Title: Cer 18:0;O2/16:0

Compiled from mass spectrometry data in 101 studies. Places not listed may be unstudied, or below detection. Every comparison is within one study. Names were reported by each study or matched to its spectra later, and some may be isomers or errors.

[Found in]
• blood plasma (Homo sapiens) [17 studies]
• liver (Mus musculus) [8 studies]
• blood plasma (Mus musculus) [7 studies]
• blood serum (Mus musculus) [5 studies]
• feces (Homo sapiens) [3 studies]
• A549 cells (Homo sapiens) [3 studies]
• feces (Mus musculus) [3 studies]
• cecal contents (Mus musculus) [3 studies]
• Huh-7 Lok cells (Homo sapiens) [2 studies]
• liver (Homo sapiens) [2 studies]
• MIA PaCa-2 cells (Homo sapiens) [2 studies]
• ear skin (Mus musculus) [2 studies]
• heart (Mus musculus) [2 studies]
• bone marrow-derived macrophages (Mus musculus) [2 studies]
• liver tumor (Mus musculus) [2 studies]
• colon contents (Mus musculus) [2 studies]
• lung (Mus musculus) [2 studies]
• right ventricle (Rattus norvegicus) [2 studies]
• skeletal muscle (Bos taurus) [1 study]
• MDCK cells (Canis lupus familiaris) [1 study]
• 17CM98 cells (Canis lupus familiaris) [1 study]
• Abram cells (Canis lupus familiaris) [1 study]
• Angus cells (Canis lupus familiaris) [1 study]
• Bliley cells (Canis lupus familiaris) [1 study]
• CML6M cells (Canis lupus familiaris) [1 study]
• CMT12 cells (Canis lupus familiaris) [1 study]
• CMT27 cells (Canis lupus familiaris) [1 study]
• CTAC cells (Canis lupus familiaris) [1 study]
• Cindy-HSA cells (Canis lupus familiaris) [1 study]
• D17 cells (Canis lupus familiaris) [1 study]
• DH82 cells (Canis lupus familiaris) [1 study]
• Den-HSA cells (Canis lupus familiaris) [1 study]
• Gracie cells (Canis lupus familiaris) [1 study]
• HMPOS cells (Canis lupus familiaris) [1 study]
• Jones cells (Canis lupus familiaris) [1 study]
• Kinsey cells (Canis lupus familiaris) [1 study]
• McKinley cells (Canis lupus familiaris) [1 study]
• Nike cells (Canis lupus familiaris) [1 study]
• OS24 cells (Canis lupus familiaris) [1 study]
• OSA8 cells (Canis lupus familiaris) [1 study]
• PARKS cells (Canis lupus familiaris) [1 study]
• SB cells (Canis lupus familiaris) [1 study]
• STSA-1 cells (Canis lupus familiaris) [1 study]
• Tyler1 cells (Canis lupus familiaris) [1 study]
• Tyler2 cells (Canis lupus familiaris) [1 study]
• Yamane cells (Canis lupus familiaris) [1 study]
• skeletal muscle (Danio rerio) [1 study]
• whole body (Haemonchus contortus) [1 study]
• HEK293 cells (Homo sapiens) [1 study]
• Huh7 cells (Homo sapiens) [1 study]
• pancreatic cyst fluid (Homo sapiens) [1 study]
• blood serum (Homo sapiens) [1 study]
• urine (Homo sapiens) [1 study]
• dedifferentiated liposarcoma cells (Homo sapiens) [1 study]
• subcutaneous adipose tissue (Homo sapiens) [1 study]
• visceral adipose tissue (Homo sapiens) [1 study]
• jejunum lumen (Homo sapiens) [1 study]
• esophagus (Homo sapiens) [1 study]
• Jurkat cells (Homo sapiens) [1 study]
• activated T cell blasts (Homo sapiens) [1 study]
• bone (Homo sapiens) [1 study]
• intestinal lumen (Homo sapiens) [1 study]
• stool (Homo sapiens) [1 study]
• fallopian tube epithelial cells (Homo sapiens) [1 study]
• ovarian cancer cells (Homo sapiens) [1 study]
• A549 cells (Homo sapiens with Rickettsia parkeri) [1 study]
• HCT116 spheroids (Homo sapiens) [1 study]
• HT-29 spheroids (Homo sapiens) [1 study]
• aortic valve (Homo sapiens) [1 study]
• U2OS cells (Homo sapiens) [1 study]
• MCF-7 cells (Homo sapiens) [1 study]
• T-47D cells (Homo sapiens) [1 study]
• RCC4 cells (Homo sapiens) [1 study]
• HT-1080 cells (Homo sapiens) [1 study]
• brain (Mesocricetus auratus) [1 study]
• adrenal gland (Mus musculus) [1 study]
• brown adipose tissue (Mus musculus) [1 study]
• eye (Mus musculus) [1 study]
• kidney (Mus musculus) [1 study]
• skeletal muscle (Mus musculus) [1 study]
• small intestine (Mus musculus) [1 study]
• testis (Mus musculus) [1 study]
• white adipose tissue (Mus musculus) [1 study]
• bone marrow (Mus musculus) [1 study]
• spinal cord (Mus musculus) [1 study]
• cecal contents (Mus musculus with Clostridioides difficile) [1 study]
• RAW264.7 cells (Mus musculus) [1 study]
• blood plasma (Mus musculus with Plasmodium chabaudi) [1 study]
• cecum (Mus musculus with Escherichia coli) [1 study]
• cecum (Mus musculus) [1 study]
• spleen B cells (Mus musculus) [1 study]
• blood serum (Mus musculus with Toxoplasma gondii) [1 study]
• cultured kidney cells (Mus musculus) [1 study]
• lung (Mus musculus with Mycobacterium tuberculosis) [1 study]
• adipose tissue (Mus musculus) [1 study]
• colon mucosa (Mus musculus) [1 study]
• inguinal adipose tissue (Mus musculus) [1 study]
• perigonadal adipose tissue (Mus musculus) [1 study]
• retina (Mus musculus) [1 study]
• choroid/RPE (Mus musculus) [1 study]
• paw skin (Mus musculus) [1 study]
• stomach contents (Mus musculus) [1 study]
• proximal small intestine contents (Mus musculus) [1 study]
• mid small intestine contents (Mus musculus) [1 study]
• distal small intestine contents (Mus musculus) [1 study]
• heart ventricle (Mus musculus) [1 study]
• bronchoalveolar lavage fluid (Mus musculus) [1 study]
• CD8+ T cells (Mus musculus) [1 study]
• mPDAC1 cells (Mus musculus) [1 study]
• pancreatic cancer cells (Mus musculus) [1 study]
• brain (Mus musculus) [1 study]
• rumen fluid (Ovis aries) [1 study]
• blood serum (Rattus norvegicus) [1 study]
• kidney (Rattus norvegicus) [1 study]
• lung (Rattus norvegicus) [1 study]
• liver (Rattus norvegicus) [1 study]
• blood plasma (Rattus norvegicus) [1 study]
• feces (microbial community with Homo sapiens) [1 study]

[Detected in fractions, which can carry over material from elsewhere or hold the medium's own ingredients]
• corpus luteum, lipid droplets (Bos taurus) [1 study]
• SH-SY5Y cells, endolysosomes (Homo sapiens) [1 study]
• spinal cord, myelin (Mus musculus) [1 study]
• RAW264.7 cells, dense microsomes (Mus musculus) [1 study]
• RAW264.7 cells, mitochondria (Mus musculus) [1 study]
• RAW264.7 cells, nucleus (Mus musculus) [1 study]
• RAW264.7 cells, plasma membrane (Mus musculus) [1 study]
• kidney cortex, mitochondria (Rattus norvegicus) [1 study]

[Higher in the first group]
• bacterial sphingomyelinase (3 h) vs untreated [human T cell blasts activated in vitro from peripheral blood mononuclear cells with IL-2 and PHA]: 4.3× (n=5)
• calcific vs mildly diseased section [tricuspid aortic valve tissue from female patients with fibro-calcific aortic valve disease]: 4.1× (n=6)
• calcific vs mildly diseased section [tricuspid aortic valve tissue from male patients with fibro-calcific aortic valve disease]: 2.3× (n=8)
• calcific vs mildly diseased section [bicuspid aortic valve tissue from female patients with fibro-calcific aortic valve disease]: 4.7× (n=4)
• lauric acid-rich diet vs normal chow, both with vehicle [plasma of female mice with experimental autoimmune encephalomyelitis]: 2.2× (n=9)
• streptozotocin-induced diabetes (16 weeks) vs non-diabetic vehicle [blood plasma of adult male FVB/NJ mice]: 2.5× (n=6)
• high-fat diet vs chow diet, both with plain water [serum of adult male C57BL/6 mice]: 2.2× (n=11)
• offspring high-fat diet vs control diet, mothers on control diet [serum of adult male C57BL/6J mice]: 2.6× (n=7)
• STZ plus high-fat diet (STAM) vs control at 7 weeks of age [serum of male C57BL/6 STAM-model mice at 7 weeks of age]: 2.9× (n=5)
• STZ plus high-fat diet (STAM) vs control at 10 weeks of age [serum of male C57BL/6 STAM-model mice at 10 weeks of age]: 2.5× (n=5)
• TLR3 ligand (48 h) vs untreated [bone marrow-derived macrophages from male C57BL/6J mice]: 2.1× (n=4)
• TLR4 ligand (48 h) vs untreated [bone marrow-derived macrophages from male C57BL/6J mice]: 4.5× (n=4)
• TLR7 ligand (48 h) vs untreated [bone marrow-derived macrophages from male C57BL/6J mice]: 2.6× (n=4)
• TLR9 ligand (48 h) vs untreated [bone marrow-derived macrophages from male C57BL/6J mice]: 3.2× (n=4); this study has 4 more such comparisons
• TLR2 ligand (24 h) vs untreated [bone marrow-derived macrophages differentiated in culture from C57BL/6J mice]: 2.5× (n=4)
• TLR3 ligand (24 h) vs untreated [bone marrow-derived macrophages differentiated in culture from C57BL/6J mice]: 3.3× (n=4)
• TLR4 ligand (24 h) vs untreated [bone marrow-derived macrophages differentiated in culture from C57BL/6J mice]: 3.7× (n=4)
• TLR7 ligand (24 h) vs untreated [bone marrow-derived macrophages differentiated in culture from C57BL/6J mice]: 3× (n=4); this study has 6 more such comparisons
• TLR2 ligand (48 h) vs untreated, wild type [bone marrow-derived macrophages from C57BL/6J mice]: 2.3× (n=4)
• TLR3 ligand (48 h) vs untreated, wild type [bone marrow-derived macrophages from C57BL/6J mice]: 2× (n=3)
• TLR4 ligand (48 h) vs untreated, wild type [bone marrow-derived macrophages from C57BL/6J mice]: 2.9× (n=4)
• TLR2 ligand (48 h) vs untreated, TRIF knockout [bone marrow-derived macrophages from C57BL/6J mice]: 1.8× (n=4); this study has 2 more such comparisons
• TLR2 ligand (48 h) vs untreated [bone marrow-derived macrophages from C57BL/6J mice]: 2× (n=4)
• TLR3 ligand (48 h) vs untreated [bone marrow-derived macrophages from C57BL/6J mice]: 2.1× (n=4)
• TLR4 ligand (48 h) vs untreated [bone marrow-derived macrophages from C57BL/6J mice]: 2.5× (n=4)
• TLR7 ligand (48 h) vs untreated [bone marrow-derived macrophages from C57BL/6J mice]: 2.3× (n=4); this study has 2 more such comparisons
• interferon-gamma vs untreated [bone marrow-derived macrophages from C57BL/6J mice, wild-type]: 1.9× (n=4)
• TLR3 ligand vs untreated [bone marrow-derived macrophages from C57BL/6J mice, wild-type]: 2.6× (n=4)
• TLR4 ligand vs untreated [bone marrow-derived macrophages from C57BL/6J mice, wild-type]: 4.2× (n=4)
• TLR4 ligand plus interferon-gamma vs untreated [bone marrow-derived macrophages from C57BL/6J mice, wild-type]: 5.9× (n=4); this study has 2 more such comparisons
• hippuric acid pre-treatment vs none, both stimulated with LPS plus IFNγ [bone marrow-derived macrophages from mice]: 1.6× (n=4)
• bleomycin (1 week) vs saline [bronchoalveolar lavage fluid of adult male C57BL/6 mice]: 1.7× (n=6)
• amoxicillin vs vehicle [luminal contents of the cecum of C57BL/6 mice]: 1.7× (n=6)
• atorvastatin (72 h) vs untreated [patient-derived dedifferentiated liposarcoma cell lines]: 2× (n=18)
• Spade vs wild type at 10 weeks [ear skin of mice at 10 weeks of age]: 4.4× (n=3)
• cerulenin (IC50, 48 h) vs control [human HCT 116 colorectal cancer spheroids]: 5.3× (n=5)
• alkylglycerol diet vs standard chow, in dilated cardiomyopathy [ventricles of 26-week-old female mice]: 1.9× (n=7)
• alkylglycerol diet vs standard chow, in non-transgenic mice [ventricles of 26-week-old male mice]: 1.5× (n=7)
• bacterial sphingomyelinase (3 h) vs untreated [human Jurkat T cells]: 2.1× (n=5)
• tumor vs adjacent liver, high fat diet with diethylnitrosamine [hepatocellular carcinoma tumor tissue of adult male C57BL/6N mice vs liver of adult male C57BL/6N mice]: 4× (n=4)
• 4 weeks after Mycobacterium tuberculosis infection vs uninfected [lung of adult female BALB/c mice]: 1.8× (n=6)
• 12 weeks after Mycobacterium tuberculosis infection vs uninfected [lung of adult female BALB/c mice]: 2.5× (n=5)
• giredestrant plus palbociclib (7 days) vs DMSO [human MCF-7 breast cancer cells]: 1.6× (n=4)
• lipid-depleted vs lipid-replete serum, in RPMI [KrasG12D; Trp53-null mouse pancreatic ductal adenocarcinoma cells (mPDAC1) cultured in RPMI-1640]: 2.2× (n=3)
• high cholesterol/high fat diet vs normal diet, both Ldlr knockout [thioglycollate-elicited peritoneal macrophages of male mice]: 1.8× (n=9)
• monocrotaline with vehicle vs control [right ventricular free wall of adult male rats]: 2.8× (n=10)
• SCAP knockout vs wild type, anti-CD40 24 h [splenic B cells isolated from mice]: 2.2× (n=4)
• Fads2 knockout vs wild type [testis of 8-10 week old male C57BL/6J mice]: 1.8× (n=3)
• 8 weeks of endurance training vs sedentary control [white adipose tissue of adult male F344 rats]: 1.7× (n=5)

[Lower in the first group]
• NRF2 Neh4,5 mutant vs luciferase construct, both with doxycycline [human A549 lung cancer cells with doxycycline-inducible NRF2 shRNA and rescue construct]: 1.5× (n=4)
• 2 µM fumonisin B1 vs vehicle [human A549 lung cancer cells]: 1.9× (n=3)
• 5 µM fumonisin B1 vs vehicle [human A549 lung cancer cells]: 4× (n=3)
• phosphoethanolamine (1 day) vs control medium [activated OT-I CD8+ T cells from mice expanded in culture]: 1.6× (n=5)
• phosphoethanolamine (3 days) vs control medium [activated OT-I CD8+ T cells from mice expanded in culture]: 2.3× (n=5)
• phosphoethanolamine (5 days) vs control medium [activated OT-I CD8+ T cells from mice expanded in culture]: 2.3× (n=5)
• 24 h after C. difficile challenge vs before challenge [cecal content of cefoperazone-treated adult C57BL/6 mice]: 1.9× (n=7)
• grain-based chow vs low-fiber purified diet, both with anti-PD-1 [feces of female C57BL/6J mice bearing subcutaneous tumors]: 2.9× (n=6)
• SC144 vs vehicle, both in monocrotaline rats [right ventricular free wall of adult male rats]: 2.6× (n=10)
• caPI3K transgene (homozygous) vs non-transgenic, females [ventricles of approximately 20-week-old female FVB/N mice]: 1.6× (n=12)